== Equus caballus SERPINB6, Serpin B6 [A0A9L0SEM8] ==

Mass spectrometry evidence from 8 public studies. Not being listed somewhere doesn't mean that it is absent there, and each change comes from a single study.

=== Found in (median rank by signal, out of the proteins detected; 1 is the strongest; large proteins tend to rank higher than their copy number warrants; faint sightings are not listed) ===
  myofibroblasts	rank 78 of 3200 (1 study)
  uterine fluid	rank 58 of 360 (1 study)
  left atrium	rank 490 of 3100 (3 studies, 470 to 770)
  right ventricle	rank 670 of 4600 (1 study)
  endometrium	rank 540 of 2000 (1 study)
  right atrium	rank 890 of 3900 (2 studies, 770 to 1000)
  left ventricle	rank 960 of 3600 (2 studies, 790 to 1100)
  articular cartilage	rank 1100 of 3000 (1 study)
  common digital extensor tendon	rank 1400 of 3800 (1 study)
  superficial digital flexor tendon	rank 1800 of 4600 (1 study)
  deep digital flexor tendon	rank 2000 of 3900 (1 study)

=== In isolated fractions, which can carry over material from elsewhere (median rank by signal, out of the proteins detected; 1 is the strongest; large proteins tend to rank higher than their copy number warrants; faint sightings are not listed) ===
  co-culture, culture medium	rank 89 of 600 (1 study)
  myofibroblasts, culture medium	rank 90 of 610 (1 study)

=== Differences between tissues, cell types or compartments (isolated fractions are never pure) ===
  deep digital flexor tendon vs common digital extensor tendon [Equus caballus]: 1.7x lower (n=19)